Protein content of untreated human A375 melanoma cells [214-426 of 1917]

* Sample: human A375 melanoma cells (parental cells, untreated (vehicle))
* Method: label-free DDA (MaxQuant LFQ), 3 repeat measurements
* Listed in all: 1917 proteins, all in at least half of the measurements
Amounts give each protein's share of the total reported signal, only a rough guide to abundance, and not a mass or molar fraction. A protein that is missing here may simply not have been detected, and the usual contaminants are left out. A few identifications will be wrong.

rank,gene,protein name,share (%),found in
214,G3BP1,Ras GTPase-activating protein-binding protein 1,0.081,3/3
215,RPS20,Small ribosomal subunit protein uS10,0.08,3/3
216,PSMD11,26S proteasome non-ATPase regulatory subunit 11,0.079,3/3
217,EZR,Ezrin,0.078,3/3
218,PFKM,"ATP-dependent 6-phosphofructokinase, muscle type",0.078,3/3
219,SPTAN1,"Spectrin alpha chain, non-erythrocytic 1",0.078,3/3
220,DDX3X/DDX3Y,ATP-dependent RNA helicase DDX3X,0.078,3/3
221,SPTBN1,"Spectrin beta chain, non-erythrocytic 1",0.078,3/3
222,RPL23A,Large ribosomal subunit protein uL23,0.078,3/3
223,ILF2,Interleukin enhancer-binding factor 2,0.077,3/3
224,STRAP,Serine-threonine kinase receptor-associated protein,0.077,3/3
225,RUVBL2,RuvB-like 2,0.076,3/3
226,SRSF1,Serine/arginine-rich splicing factor 1,0.075,3/3
227,WDR1,WD repeat-containing protein 1,0.075,3/3
228,RPL9,Large ribosomal subunit protein uL6,0.075,3/3
229,PHGDH,D-3-phosphoglycerate dehydrogenase,0.075,3/3
230,CDC37,Hsp90 co-chaperone Cdc37,0.075,3/3
231,RPS13,Small ribosomal subunit protein uS15,0.075,3/3
232,PPP2R1A,Serine/threonine-protein phosphatase 2A 65 kDa regulatory subunit A alpha isoform,0.074,3/3
233,SOD1,Superoxide dismutase [Cu-Zn],0.074,3/3
234,RPL19,Large ribosomal subunit protein eL19,0.073,3/3
235,PFKP,"ATP-dependent 6-phosphofructokinase, platelet type",0.073,3/3
236,MTAP,S-methyl-5'-thioadenosine phosphorylase,0.072,3/3
237,FH,"Fumarate hydratase, mitochondrial",0.072,3/3
238,PPP1CC,Serine/threonine-protein phosphatase PP1-gamma catalytic subunit,0.072,3/3
239,PARP1,Poly [ADP-ribose] polymerase 1,0.072,3/3
240,RAB7A,Ras-related protein Rab-7a,0.071,3/3
241,TPT1,Translationally-controlled tumor protein,0.07,3/3
242,DPYSL3,Dihydropyrimidinase-related protein 3,0.069,3/3
243,ATP2A2,Sarcoplasmic/endoplasmic reticulum calcium ATPase 2,0.069,3/3
244,RPL11,Large ribosomal subunit protein uL5,0.068,3/3
245,SH3BGRL3,SH3 domain-binding glutamic acid-rich-like protein 3,0.068,3/3
246,RPL23,Large ribosomal subunit protein uL14,0.068,3/3
247,EFTUD2,116 kDa U5 small nuclear ribonucleoprotein component,0.068,3/3
248,IPO5,Importin-5,0.068,3/3
249,RPS11,Small ribosomal subunit protein uS17,0.067,3/3
250,ATIC,Bifunctional purine biosynthesis protein ATIC,0.067,3/3
251,HSPE1,"10 kDa heat shock protein, mitochondrial",0.067,3/3
252,HNRNPDL,Heterogeneous nuclear ribonucleoprotein D-like,0.067,3/3
253,RPL15,Large ribosomal subunit protein eL15,0.067,3/3
254,KHSRP,Far upstream element-binding protein 2,0.066,3/3
255,UBE2N/UBE2NL,Ubiquitin-conjugating enzyme E2 N,0.066,3/3
256,DPYSL2,Dihydropyrimidinase-related protein 2,0.066,3/3
257,NES,Nestin,0.066,3/3
258,PSMC2,26S proteasome regulatory subunit 7,0.066,3/3
259,RNH1,Ribonuclease inhibitor,0.066,3/3
260,RPS17,Small ribosomal subunit protein eS17,0.066,3/3
261,RPL13,Large ribosomal subunit protein eL13,0.066,3/3
262,NIBAN2,Protein Niban 2,0.065,3/3
263,TARS1,"Threonine--tRNA ligase 1, cytoplasmic",0.065,3/3
264,AKAP12,A-kinase anchor protein 12,0.065,3/3
265,RPS15,Small ribosomal subunit protein uS19,0.065,3/3
266,RPS28,Small ribosomal subunit protein eS28,0.064,3/3
267,PSMA7/PSMA8,Proteasome subunit alpha type-7,0.064,3/3
268,CAND1,Cullin-associated NEDD8-dissociated protein 1,0.063,3/3
269,ANP32A,Acidic leucine-rich nuclear phosphoprotein 32 family member A,0.063,3/3
270,CACYBP,Calcyclin-binding protein,0.063,3/3
271,ALYREF,THO complex subunit 4,0.063,3/3
272,FKBP1A,Peptidyl-prolyl cis-trans isomerase FKBP1A,0.063,3/3
273,PEBP1,Phosphatidylethanolamine-binding protein 1,0.062,3/3
274,KHDRBS1,"KH domain-containing, RNA-binding, signal transduction-associated protein 1",0.062,3/3
275,NDRG1,Protein NDRG1,0.062,3/3
276,PGD,"6-phosphogluconate dehydrogenase, decarboxylating",0.062,3/3
277,KARS1,Lysine--tRNA ligase,0.062,3/3
278,COTL1,Coactosin-like protein,0.061,3/3
279,GOT2,"Aspartate aminotransferase, mitochondrial",0.061,3/3
280,RBBP7,Histone-binding protein RBBP7,0.061,3/3
281,GSN,Gelsolin,0.06,3/3
282,PSMA5,Proteasome subunit alpha type-5,0.06,3/3
283,NAMPT,Nicotinamide phosphoribosyltransferase,0.06,3/3
284,NACA,Nascent polypeptide-associated complex subunit alpha,0.06,3/3
285,TPM4,Tropomyosin alpha-4 chain,0.06,3/3
286,ALDH1A3,Retinaldehyde dehydrogenase 3,0.06,3/3
287,RPL14,Large ribosomal subunit protein eL14,0.06,3/3
288,COPB1,Coatomer subunit beta,0.06,3/3
289,EIF4H,Eukaryotic translation initiation factor 4H,0.059,3/3
290,PRDX3,"Thioredoxin-dependent peroxide reductase, mitochondrial",0.059,3/3
291,RPL18,Large ribosomal subunit protein eL18,0.059,3/3
292,AHCY,Adenosylhomocysteinase,0.059,3/3
293,SNRNP200,U5 small nuclear ribonucleoprotein 200 kDa helicase,0.059,3/3
294,HNRNPA3,Heterogeneous nuclear ribonucleoprotein A3,0.059,3/3
295,CAVIN1,Caveolae-associated protein 1,0.059,3/3
296,ACLY,ATP-citrate synthase,0.059,3/3
297,ITGB4,Integrin beta-4,0.058,3/3
298,LRPPRC,"Leucine-rich PPR motif-containing protein, mitochondrial",0.058,3/3
299,CS,"Citrate synthase, mitochondrial",0.058,3/3
300,EIF3L,Eukaryotic translation initiation factor 3 subunit L,0.058,3/3
301,MYOF,Myoferlin,0.058,3/3
302,MDH1,"Malate dehydrogenase, cytoplasmic",0.057,3/3
303,RPL27A,Large ribosomal subunit protein uL15,0.057,3/3
304,PPM1G,Protein phosphatase 1G,0.057,3/3
305,RPS16,Small ribosomal subunit protein uS9,0.057,3/3
306,TPD52L2,Tumor protein D54,0.057,3/3
307,HSPB1,Heat shock protein beta-1,0.057,3/3
308,CAPZA1,F-actin-capping protein subunit alpha-1,0.057,3/3
309,GLUD1/GLUD2,"Glutamate dehydrogenase 1, mitochondrial",0.057,3/3
310,NUDC,Nuclear migration protein nudC,0.056,3/3
311,U2AF2,Splicing factor U2AF 65 kDa subunit,0.056,3/3
312,PSMD2,26S proteasome non-ATPase regulatory subunit 2,0.056,3/3
313,CCDC178,Coiled-coil domain-containing protein 178,0.056,2/3
314,PSME3,Proteasome activator complex subunit 3,0.056,3/3
315,RPL8,Large ribosomal subunit protein uL2,0.056,3/3
316,RPL22,Large ribosomal subunit protein eL22,0.055,3/3
317,SNRPD2,Small nuclear ribonucleoprotein Sm D2,0.055,3/3
318,COPA,Coatomer subunit alpha,0.055,3/3
319,CAPZB,F-actin-capping protein subunit beta,0.055,3/3
320,PSMD3,26S proteasome non-ATPase regulatory subunit 3,0.054,3/3
321,RPL27,Large ribosomal subunit protein eL27,0.054,3/3
322,FEN1,Flap endonuclease 1,0.054,3/3
323,YARS1,"Tyrosine--tRNA ligase, cytoplasmic",0.054,3/3
324,PCBP2,Poly(rC)-binding protein 2,0.054,3/3
325,GLRX3,Glutaredoxin-3,0.054,3/3
326,PSMC1,26S proteasome regulatory subunit 4,0.053,3/3
327,PRDX5,"Peroxiredoxin-5, mitochondrial",0.053,3/3
328,EIF2S3/EIF2S3B,Eukaryotic translation initiation factor 2 subunit 3,0.053,3/3
329,DHX15,ATP-dependent RNA helicase DHX15,0.053,3/3
330,RPL24,Large ribosomal subunit protein eL24,0.053,3/3
331,EIF1/EIF1B,Eukaryotic translation initiation factor 1,0.053,3/3
332,SRSF3,Serine/arginine-rich splicing factor 3,0.053,3/3
333,MTHFD1,"C-1-tetrahydrofolate synthase, cytoplasmic",0.052,3/3
334,DNAJA1,DnaJ homolog subfamily A member 1,0.052,3/3
335,MAT2A,S-adenosylmethionine synthase isoform type-2,0.052,3/3
336,EIF3C/EIF3CL,Eukaryotic translation initiation factor 3 subunit C,0.051,3/3
337,DYNC1H1,Cytoplasmic dynein 1 heavy chain 1,0.051,3/3
338,CD44,CD44 antigen,0.051,3/3
339,PHB2,Prohibitin-2,0.051,3/3
340,IMMT,MICOS complex subunit MIC60,0.051,3/3
341,HNRNPF,Heterogeneous nuclear ribonucleoprotein F,0.05,3/3
342,XPO1,Exportin-1,0.05,3/3
343,ST13/ST13P4/ST13P5,Hsc70-interacting protein,0.05,3/3
344,ANPEP,Aminopeptidase N,0.05,3/3
345,EIF3B,Eukaryotic translation initiation factor 3 subunit B,0.049,3/3
346,AHSA1,Activator of 90 kDa heat shock protein ATPase homolog 1,0.049,3/3
347,EIF4G1,Eukaryotic translation initiation factor 4 gamma 1,0.049,3/3
348,FKBP4,Peptidyl-prolyl cis-trans isomerase FKBP4,0.049,3/3
349,TXNL1,Thioredoxin-like protein 1,0.049,3/3
350,NASP,Nuclear autoantigenic sperm protein,0.049,3/3
351,MACROH2A1,Core histone macro-H2A.1,0.049,3/3
352,CLIC4,Chloride intracellular channel protein 4,0.048,3/3
353,RPS27L,Ribosomal protein eS27-like,0.048,3/3
354,HNRNPUL2,Heterogeneous nuclear ribonucleoprotein U-like protein 2,0.048,3/3
355,TUBB3,Tubulin beta-3 chain,0.048,3/3
356,HARS1,"Histidine--tRNA ligase, cytoplasmic",0.048,3/3
357,RAB1A,Ras-related protein Rab-1A,0.047,3/3
358,EIF3I,Eukaryotic translation initiation factor 3 subunit I,0.047,3/3
359,GART,Trifunctional purine biosynthetic protein adenosine-3,0.047,3/3
360,HADHA,"Trifunctional enzyme subunit alpha, mitochondrial",0.047,3/3
361,GMPS,GMP synthase [glutamine-hydrolyzing],0.047,3/3
362,RBMX/RBMXL1,"RNA-binding motif protein, X chromosome",0.047,3/3
363,COPB2,Coatomer subunit beta',0.047,3/3
364,SF3B1,Splicing factor 3B subunit 1,0.047,3/3
365,MYL12A/MYL12B/MYL9,Myosin regulatory light chain 12A,0.046,3/3
366,HINT1,Adenosine 5'-monophosphoramidase HINT1,0.046,3/3
367,MAP1B,Microtubule-associated protein 1B,0.046,3/3
368,ENO2,Gamma-enolase,0.046,3/3
369,RPL30,Large ribosomal subunit protein eL30,0.045,3/3
370,S100A4,Protein S100-A4,0.045,3/3
371,CAPNS1,Calpain small subunit 1,0.045,3/3
372,SERPINH1,Serpin H1,0.045,3/3
373,PPA1,Inorganic pyrophosphatase,0.045,3/3
374,PSMA6,Proteasome subunit alpha type-6,0.045,3/3
375,VDAC1,Non-selective voltage-gated ion channel VDAC1,0.045,3/3
376,RPS25,Small ribosomal subunit protein eS25,0.045,3/3
377,CTPS1,CTP synthase 1,0.045,3/3
378,DARS1,"Aspartate--tRNA ligase, cytoplasmic",0.045,3/3
379,SHMT2,"Serine hydroxymethyltransferase, mitochondrial",0.044,3/3
380,TMPO,"Lamina-associated polypeptide 2, isoform alpha",0.044,3/3
381,CTTN,Src substrate cortactin,0.044,3/3
382,QARS1,Glutamine--tRNA ligase,0.044,3/3
383,PDCD6IP,Programmed cell death 6-interacting protein,0.044,3/3
384,RBM8A,RNA-binding protein 8A,0.044,3/3
385,HNRNPAB,Heterogeneous nuclear ribonucleoprotein A/B,0.044,3/3
386,EIF3A,Eukaryotic translation initiation factor 3 subunit A,0.043,3/3
387,FUBP1,Far upstream element-binding protein 1,0.043,3/3
388,EIF2S1,Eukaryotic translation initiation factor 2 subunit 1,0.043,3/3
389,IARS1,"Isoleucine--tRNA ligase, cytoplasmic",0.043,3/3
390,SF3B3,Splicing factor 3B subunit 3,0.043,3/3
391,PGM1,Phosphoglucomutase-1,0.043,3/3
392,WARS1,"Tryptophan--tRNA ligase, cytoplasmic",0.043,3/3
393,SUPT16H,FACT complex subunit SPT16,0.042,3/3
394,RPL13A/RPL13AP3,Large ribosomal subunit protein uL13,0.042,3/3
395,PSMA4,Proteasome subunit alpha type-4,0.042,3/3
396,RPS21,Small ribosomal subunit protein eS21,0.042,3/3
397,TNPO1,Transportin-1,0.042,3/3
398,PSMD1,26S proteasome non-ATPase regulatory subunit 1,0.042,3/3
399,H1-5,Histone H1.5,0.041,3/3
400,DDX17,Probable ATP-dependent RNA helicase DDX17,0.041,3/3
401,BTF3,Transcription factor BTF3,0.041,3/3
402,HMGB1/HMGB1P1,High mobility group protein B1,0.041,3/3
403,APEX1,DNA repair nuclease/redox regulator APEX1,0.041,3/3
404,CKAP4,Cytoskeleton-associated protein 4,0.04,3/3
405,TOP1,DNA topoisomerase 1,0.04,3/3
406,SSBP1,"Single-stranded DNA-binding protein, mitochondrial",0.04,3/3
407,RTN4,Reticulon-4,0.04,3/3
408,SF3B2,Splicing factor 3B subunit 2,0.04,3/3
409,PSMD13,26S proteasome non-ATPase regulatory subunit 13,0.04,3/3
410,PRMT1,Protein arginine N-methyltransferase 1,0.04,3/3
411,PSMC5,26S proteasome regulatory subunit 8,0.04,3/3
412,LASP1,LIM and SH3 domain protein 1,0.039,3/3
413,USP5,Ubiquitin carboxyl-terminal hydrolase 5,0.039,3/3
414,GARS1,Glycine--tRNA ligase,0.039,3/3
415,ACTR3,Actin-related protein 3,0.039,3/3
416,RPS15A,Small ribosomal subunit protein uS8,0.039,3/3
417,H2AZ2/H2AZ1,Histone H2A.V,0.039,3/3
418,RPN1,Dolichyl-diphosphooligosaccharide--protein glycosyltransferase subunit 1,0.039,3/3
419,MIF,Macrophage migration inhibitory factor,0.039,3/3
420,PAFAH1B2,Platelet-activating factor acetylhydrolase IB subunit alpha2,0.039,3/3
421,RPL26/RPL26L1,Large ribosomal subunit protein uL24,0.038,3/3
422,G6PD,Glucose-6-phosphate 1-dehydrogenase,0.038,3/3
423,LARS1,"Leucine--tRNA ligase, cytoplasmic",0.038,3/3
424,BOLA2,BolA-like protein 2,0.038,3/3
425,RPS27,Small ribosomal subunit protein eS27,0.038,3/3
426,H2BC21/H2BC3/H2BC17/…,Histone H2B type 2-E,0.038,3/3